## P0708G02.9, Importin-alpha re-exporter in Oryza sativa

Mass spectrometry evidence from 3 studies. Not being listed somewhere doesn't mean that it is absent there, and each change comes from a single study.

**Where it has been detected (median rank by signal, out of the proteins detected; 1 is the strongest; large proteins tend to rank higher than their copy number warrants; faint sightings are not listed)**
seed	rank 610 of 6000 (1 study)
cultured cells	rank 910 of 1900 (1 study)
leaf	rank 2100 of 7700 (2 studies, 1200 to 3000)

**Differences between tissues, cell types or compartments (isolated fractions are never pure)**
seed vs leaf — Oryza sativa — 2.5-fold higher (n=3)